Chlorocebus sabaeus MTHFD2, Uncharacterized protein

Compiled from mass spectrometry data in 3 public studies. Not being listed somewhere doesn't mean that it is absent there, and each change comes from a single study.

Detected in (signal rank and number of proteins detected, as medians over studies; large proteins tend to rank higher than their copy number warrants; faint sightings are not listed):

- COS-7 cells: rank 1200 of 7900 (1 study)
- Vero E6 cells (Chlorocebus sabaeus with Severe acute respiratory syndrome coronavirus 2): rank 1800 of 5200 (2 studies, 1200 to 2300)
- Vero E6 cells: rank 2000 of 5100 (2 studies, 1700 to 2400)